## gdpd1 Glycerophosphodiester phosphodiesterase domain-containing 1, Danio rerio

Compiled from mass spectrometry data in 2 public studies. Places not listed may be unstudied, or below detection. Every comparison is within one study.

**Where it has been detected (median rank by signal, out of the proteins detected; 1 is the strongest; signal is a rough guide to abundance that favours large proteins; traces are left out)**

• sperm [rank 1700 of 4700 (1 study)]

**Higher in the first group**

• day 28 (late stationary phase) vs day 4 (early exponential phase), in zebrafish PAC2 embryonic cell line cultured cells: 1.9x (n=3)
• day 18 (early stationary phase) vs day 7 (mid-exponential phase), in zebrafish PAC2 embryonic cell line cultured cells: 1.6x (n=3)